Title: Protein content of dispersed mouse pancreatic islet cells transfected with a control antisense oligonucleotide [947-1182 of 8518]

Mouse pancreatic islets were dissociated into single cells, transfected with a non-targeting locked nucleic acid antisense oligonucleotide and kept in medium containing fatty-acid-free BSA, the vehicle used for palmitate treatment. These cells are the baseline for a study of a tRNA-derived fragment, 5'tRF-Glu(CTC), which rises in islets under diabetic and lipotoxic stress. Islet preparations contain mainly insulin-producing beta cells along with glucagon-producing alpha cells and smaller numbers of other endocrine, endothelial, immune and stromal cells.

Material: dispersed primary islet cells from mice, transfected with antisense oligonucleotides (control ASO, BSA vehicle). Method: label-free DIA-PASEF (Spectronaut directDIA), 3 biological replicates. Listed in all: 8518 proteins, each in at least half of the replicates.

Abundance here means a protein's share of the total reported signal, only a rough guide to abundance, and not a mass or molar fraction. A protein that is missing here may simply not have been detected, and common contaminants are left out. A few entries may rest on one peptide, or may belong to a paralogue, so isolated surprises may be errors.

947. Man2b2, Epididymis-specific alpha-mannosidase	0.023%
948. Eci1, Enoyl-CoA delta isomerase 1, mitochondrial	0.023%
949. Stim1, Stromal interaction molecule 1	0.023%
950. Srp72, Signal recognition particle subunit SRP72	0.023%
951. Lamp1, Lysosome-associated membrane glycoprotein 1	0.023%
952. Snrpd2, Small nuclear ribonucleoprotein Sm D2	0.023%
953. H3c2, Histone H3.2	0.023%
954. Psmd14, 26S proteasome non-ATPase regulatory subunit 14	0.023%
955. Coro1c, Coronin-1C	0.023%
956. Lpp, Lipoma-preferred partner homolog	0.022%
957. Pi4k2a, Phosphatidylinositol 4-kinase type 2-alpha	0.022%
958. Tagln2, Transgelin-2	0.022%
959. Mapre1, Microtubule-associated protein RP/EB family member 1	0.022%
960. Tspan7, Tetraspanin-7	0.022%
961. Mtmr7, Phosphatidylinositol-3-phosphate phosphatase MTMR7	0.022%
962. Drg2, Developmentally-regulated GTP-binding protein 2	0.022%
963. Ap1m1, AP-1 complex subunit mu-1	0.022%
964. Slc7a2, Cationic amino acid transporter 2	0.022%
965. Rpsa, Small ribosomal subunit protein uS2	0.022%
966. Rplp1, Large ribosomal subunit protein P1	0.022%
967. Gnpda1, Glucosamine-6-phosphate deaminase 1	0.022%
968. Ap3m1, AP-3 complex subunit mu-1	0.022%
969. Psma3, Proteasome subunit alpha type-3	0.022%
970. Deup1, Deuterosome assembly protein 1	0.022%
971. Nbas, Neuroblastoma amplified sequence	0.022%
972. Ndufb6, NADH dehydrogenase [ubiquinone] 1 beta subcomplex subunit 6	0.022%
973. Cog1, Conserved oligomeric Golgi complex subunit 1	0.022%
974. Khdrbs2, KH domain-containing, RNA-binding, signal transduction-associated protein 2	0.022%
975. Ap3d1, AP-3 complex subunit delta-1	0.022%
976. Vps26a, Vacuolar protein sorting-associated protein 26A	0.022%
977. Q91V76, Ester hydrolase C11orf54 homolog	0.022%
978. Actr1a, Alpha-centractin	0.022%
979. Gpd1, Glycerol-3-phosphate dehydrogenase [NAD(+)], cytoplasmic	0.022%
980. Ddt, D-dopachrome decarboxylase	0.022%
981. Vapb, Vesicle-associated membrane protein-associated protein B	0.022%
982. Abracl, Costars family protein ABRACL	0.022%
983. Kif1a, Kinesin family member 1A	0.022%
984. Gclm, Glutamate--cysteine ligase regulatory subunit	0.022%
985. Mesd, LRP chaperone MESD	0.022%
986. Cttn, Src substrate cortactin	0.022%
987. Ptma, Prothymosin alpha	0.022%
988. Smap2, Stromal membrane-associated protein 2	0.022%
989. Ssr1, Translocon-associated protein subunit alpha	0.022%
990. Prnp, Major prion protein	0.022%
991. Macroh2a1, Core histone macro-H2A.1	0.022%
992. Hsd17b13, 17-beta-hydroxysteroid dehydrogenase 13	0.022%
993. Uba6, Ubiquitin-like modifier-activating enzyme 6	0.022%
994. Csad, Cysteine sulfinic acid decarboxylase	0.022%
995. Snx2, Sorting nexin-2	0.022%
996. Cops4, COP9 signalosome complex subunit 4	0.021%
997. Mpdu1, Mannose-P-dolichol utilization defect 1 protein	0.021%
998. Tfam, Transcription factor A, mitochondrial	0.021%
999. Pak2, Serine/threonine-protein kinase PAK 2	0.021%
1000. Hip1r, Huntingtin-interacting protein 1-related protein	0.021%
1001. Cenpv, Centromere protein V	0.021%
1002. Abhd16a, Phosphatidylserine lipase ABHD16A	0.021%
1003. Atp2b1, Plasma membrane calcium-transporting ATPase 1	0.021%
1004. Rpl26, Large ribosomal subunit protein uL24	0.021%
1005. Kpna3, Importin subunit alpha-4	0.021%
1006. Actr2, Actin-related protein 2	0.021%
1007. Enpep, Glutamyl aminopeptidase	0.021%
1008. Ermp1, Endoplasmic reticulum metallopeptidase 1	0.021%
1009. Tbcb, Tubulin-folding cofactor B	0.021%
1010. Slc44a1, Choline transporter-like protein 1	0.021%
1011. Alg2, Alpha-1,3/1,6-mannosyltransferase ALG2	0.021%
1012. Snrnp200, U5 small nuclear ribonucleoprotein 200 kDa helicase	0.021%
1013. Aldh3a2, Aldehyde dehydrogenase family 3 member A2	0.021%
1014. Ecpas, Proteasome adapter and scaffold protein ECM29	0.021%
1015. Sh3glb1, Endophilin-B1	0.021%
1016. Rps6, Small ribosomal subunit protein eS6	0.021%
1017. Slc25a13, Electrogenic aspartate/glutamate antiporter SLC25A13, mitochondrial	0.021%
1018. Ctnnb1, Catenin beta-1	0.021%
1019. Arfip1, Arfaptin-1	0.021%
1020. H2ac21, Histone H2A type 2-B	0.021%
1021. Atp5me, ATP synthase F(0) complex subunit e, mitochondrial	0.021%
1022. Prss53, Serine protease 53	0.021%
1023. Caprin1, Caprin-1	0.021%
1024. Farsa, Phenylalanine--tRNA ligase alpha subunit	0.021%
1025. Arxes1/Arxes2, Adipocyte-related X-chromosome expressed sequence 1	0.021%
1026. Rab21, Ras-related protein Rab-21	0.021%
1027. Scyl1, N-terminal kinase-like protein	0.021%
1028. Serpinh1, Serpin H1	0.021%
1029. U2af2, Splicing factor U2AF 65 kDa subunit	0.021%
1030. Osbp, Oxysterol-binding protein 1	0.021%
1031. Atp1b3, Sodium/potassium-transporting ATPase subunit beta-3	0.021%
1032. Gosr1, Golgi SNAP receptor complex member 1	0.021%
1033. Crybb3, Beta-crystallin B3	0.021%
1034. Reep5, Receptor expression-enhancing protein	0.021%
1035. Bub3, Mitotic checkpoint protein BUB3	0.021%
1036. Ndrg1, Protein NDRG1	0.021%
1037. Picalm, Phosphatidylinositol-binding clathrin assembly protein	0.021%
1038. Rtcb, RNA-splicing ligase RtcB homolog	0.021%
1039. Plpbp, Pyridoxal phosphate homeostasis protein	0.021%
1040. Acot1, Acyl-coenzyme A thioesterase 1	0.021%
1041. Anxa1, Annexin A1	0.021%
1042. Hacd3, Very-long-chain (3R)-3-hydroxyacyl-CoA dehydratase 3	0.021%
1043. Ebp, 3-beta-hydroxysteroid-Delta(8),Delta(7)-isomerase	0.021%
1044. Krt19, Keratin, type I cytoskeletal 19	0.021%
1045. Cirbp, Cold-inducible RNA-binding protein	0.02%
1046. Acp1, Low molecular weight phosphotyrosine protein phosphatase	0.02%
1047. Itgb1, Integrin beta-1	0.02%
1048. Manba, Beta-mannosidase	0.02%
1049. Man2b1, Lysosomal alpha-mannosidase	0.02%
1050. Agl, Glycogen debranching enzyme	0.02%
1051. Papss1, Bifunctional 3'-phosphoadenosine 5'-phosphosulfate synthase 1	0.02%
1052. Xpnpep1, X-prolyl aminopeptidase (aminopeptidase P) 1, soluble	0.02%
1053. Arl8b, ADP-ribosylation factor-like protein 8B	0.02%
1054. Rprd1b, Regulation of nuclear pre-mRNA domain-containing protein 1B	0.02%
1055. Eci2, Enoyl-CoA delta isomerase 2	0.02%
1056. Galns, N-acetylgalactosamine-6-sulfatase	0.02%
1057. Coro7, Coronin-7	0.02%
1058. Ppp6c, Serine/threonine-protein phosphatase 6 catalytic subunit	0.02%
1059. Psmd4, 26S proteasome non-ATPase regulatory subunit 4	0.02%
1060. Eif2s2, Eukaryotic translation initiation factor 2 subunit 2	0.02%
1061. Ap2m1, AP-2 complex subunit mu	0.02%
1062. Nt5c, 5'(3')-deoxyribonucleotidase, cytosolic type	0.02%
1063. Uchl5, Ubiquitin carboxyl-terminal hydrolase isozyme L5	0.02%
1064. Srp9, Signal recognition particle 9 kDa protein	0.02%
1065. Tbl2, Transducin beta-like protein 2	0.02%
1066. Akr1c12, Aldo-keto reductase a	0.02%
1067. Sumo3, Small ubiquitin-related modifier 3	0.02%
1068. Shmt2, Serine hydroxymethyltransferase, mitochondrial	0.02%
1069. Dhrs7, Dehydrogenase/reductase SDR family member 7	0.02%
1070. Cplx2, Complexin-2	0.02%
1071. Flii, Protein flightless-1 homolog	0.02%
1072. Psmb4, Proteasome subunit beta type-4	0.02%
1073. Comt, Catechol O-methyltransferase	0.02%
1074. Cars1, Cysteine--tRNA ligase, cytoplasmic	0.02%
1075. Scfd2, Sec1 family domain-containing protein 2	0.02%
1076. Uba2, SUMO-activating enzyme subunit 2	0.02%
1077. Eif2s1, Eukaryotic translation initiation factor 2 subunit 1	0.02%
1078. QNG1, Queuosine 5'-phosphate N-glycosylase/hydrolase	0.02%
1079. Ola1, Obg-like ATPase 1	0.02%
1080. Ppid, Peptidyl-prolyl cis-trans isomerase D	0.02%
1081. Grhpr, Glyoxylate reductase/hydroxypyruvate reductase	0.02%
1082. Eps8l2, Epidermal growth factor receptor kinase substrate 8-like protein 2	0.02%
1083. Strap, Serine-threonine kinase receptor-associated protein	0.02%
1084. Rab18, Ras-related protein Rab-18	0.02%
1085. Fech, Ferrochelatase, mitochondrial	0.02%
1086. Luc7l2, Putative RNA-binding protein Luc7-like 2	0.02%
1087. Tubal3, Tubulin alpha chain-like 3	0.02%
1088. Lpcat3, Lysophospholipid acyltransferase 5	0.02%
1089. Armc10, Armadillo repeat-containing protein 10	0.02%
1090. Sort1, Sortilin	0.02%
1091. Srp14, Signal recognition particle 14 kDa protein	0.02%
1092. Scamp3, Secretory carrier-associated membrane protein 3	0.02%
1093. Eif3f, Eukaryotic translation initiation factor 3 subunit F	0.02%
1094. Thop1, Thimet oligopeptidase	0.02%
1095. Macf1, Microtubule-actin crosslinking factor 1	0.02%
1096. Fndc3a, Fibronectin type-III domain-containing protein 3A	0.02%
1097. Elp3, Elongator complex protein 3	0.02%
1098. Vps35, Vacuolar protein sorting-associated protein 35	0.02%
1099. Psmb8, Proteasome subunit beta type-8	0.02%
1100. Mettl26, Methyltransferase-like 26	0.02%
1101. Man1a1, Mannosyl-oligosaccharide 1,2-alpha-mannosidase IA	0.02%
1102. Cab39, Calcium-binding protein 39	0.02%
1103. Cd2ap, CD2-associated protein	0.02%
1104. Ppp1r7, Protein phosphatase 1 regulatory subunit 7	0.019%
1105. Pbdc1, Protein PBDC1	0.019%
1106. Ttpal, Alpha-tocopherol transfer protein-like	0.019%
1107. Psap, Prosaposin	0.019%
1108. Nudt5, ADP-sugar pyrophosphatase	0.019%
1109. Hnrnph1, Heterogeneous nuclear ribonucleoprotein H	0.019%
1110. Prkca, Protein kinase C	0.019%
1111. Dnajc13, DnaJ heat shock protein family (Hsp40) member C13	0.019%
1112. Mcu, Calcium uniporter protein, mitochondrial	0.019%
1113. Apool, MICOS complex subunit Mic27	0.019%
1114. Tmem65, Transmembrane protein 65	0.019%
1115. Gdap1l1, Ganglioside-induced differentiation-associated protein 1-like 1	0.019%
1116. Akr1c19, Aldo-keto reductase family 1, member C19	0.019%
1117. Mapre2, Microtubule-associated protein, RP/EB family, member 2	0.019%
1118. Tomm70, Mitochondrial import receptor subunit TOM70	0.019%
1119. Arpc1b, Actin-related protein 2/3 complex subunit 1B	0.019%
1120. Naglu, Alpha-N-acetylglucosaminidase	0.019%
1121. Vcl, Vinculin	0.019%
1122. Bax, Apoptosis regulator BAX	0.019%
1123. Dctn2, Dynactin subunit 2	0.019%
1124. Agfg1, Arf-GAP domain and FG repeat-containing protein 1	0.019%
1125. Gatd3, Glutamine amidotransferase-like class 1 domain-containing protein 3, mitochondrial	0.019%
1126. Eif4b, Eukaryotic translation initiation factor 4B	0.019%
1127. Lss, Lanosterol synthase	0.019%
1128. Lrba, LPS-responsive beige-like anchor	0.019%
1129. Eftud2, 116 kDa U5 small nuclear ribonucleoprotein component	0.019%
1130. Slc39a7, Zinc transporter SLC39A7	0.019%
1131. Abcb10, ATP-binding cassette sub-family B member 10, mitochondrial	0.019%
1132. Clasp2, CLIP-associating protein 2	0.019%
1133. Dbnl, Drebrin-like protein	0.019%
1134. Cpt1a, Carnitine O-palmitoyltransferase 1, liver isoform	0.019%
1135. Ckmt1, Creatine kinase U-type, mitochondrial	0.019%
1136. Gps1, G protein pathway suppressor 1	0.019%
1137. Enpp5, Ectonucleotide pyrophosphatase/phosphodiesterase family member 5	0.019%
1138. Ak2, Adenylate kinase 2, mitochondrial	0.019%
1139. Glt8d1, Glycosyltransferase 8 domain-containing protein 1	0.019%
1140. Ccar2, Cell cycle and apoptosis regulator protein 2	0.019%
1141. Hmga1, High mobility group protein HMG-I/HMG-Y	0.019%
1142. Atp8a1, Phospholipid-transporting ATPase	0.019%
1143. Faah, Fatty-acid amide hydrolase 1	0.019%
1144. Aifm1, Apoptosis-inducing factor 1, mitochondrial	0.019%
1145. Atp6v0c, V-type proton ATPase 16 kDa proteolipid subunit c	0.019%
1146. Lrrc47, Leucine-rich repeat-containing protein 47	0.019%
1147. Smad4, Mothers against decapentaplegic homolog 4	0.019%
1148. Sgsm1, Small G protein signaling modulator 1	0.019%
1149. Stx7, Syntaxin-7	0.019%
1150. Decr1, 2,4-dienoyl-CoA reductase [(3E)-enoyl-CoA-producing], mitochondrial	0.019%
1151. Rala, Ras-related protein Ral-A	0.019%
1152. Abraxas2, BRISC complex subunit Abraxas 2	0.019%
1153. Enpp4, Bis(5'-adenosyl)-triphosphatase enpp4	0.019%
1154. Eif2a, Eukaryotic translation initiation factor 2A	0.019%
1155. Hspa12a, Heat shock 70 kDa protein 12A	0.018%
1156. Sarnp, SAP domain-containing ribonucleoprotein	0.018%
1157. Akap13, A kinase anchor protein 13	0.018%
1158. Psmd5, 26S proteasome non-ATPase regulatory subunit 5	0.018%
1159. Dhx15, ATP-dependent RNA helicase DHX15	0.018%
1160. Nagk, N-acetyl-D-glucosamine kinase	0.018%
1161. Git1, ARF GTPase-activating protein GIT1	0.018%
1162. Trip11, Thyroid hormone receptor interactor 11	0.018%
1163. Nploc4, NPL4 homolog, ubiquitin recognition factor	0.018%
1164. Srsf7, Serine/arginine-rich splicing factor 7	0.018%
1165. Srp19, Signal recognition particle 19 kDa protein	0.018%
1166. Dnaja1, DnaJ homolog subfamily A member 1	0.018%
1167. Rmdn1, Regulator of microtubule dynamics protein 1	0.018%
1168. Cmpk2, UMP-CMP kinase 2, mitochondrial	0.018%
1169. Tomm34, Mitochondrial import receptor subunit TOM34	0.018%
1170. Cisd2, CDGSH iron-sulfur domain-containing protein 2	0.018%
1171. Ide, Insulin degrading enzyme	0.018%
1172. Tubb4a, Tubulin beta-4A chain	0.018%
1173. Ilf2, Interleukin enhancer-binding factor 2	0.018%
1174. Ube2m, NEDD8-conjugating enzyme Ubc12	0.018%
1175. Ssrp1, FACT complex subunit SSRP1	0.018%
1176. Ubap2l, Ubiquitin-associated protein 2-like	0.018%
1177. Arl3, ADP-ribosylation factor-like protein 3	0.018%
1178. Capzb, F-actin-capping protein subunit beta	0.018%
1179. Csde1, Cold shock domain-containing protein E1	0.018%
1180. Rbp4, Retinol-binding protein 4	0.018%
1181. Itfg1, T-cell immunomodulatory protein	0.018%
1182. Ephx1, Epoxide hydrolase 1	0.018%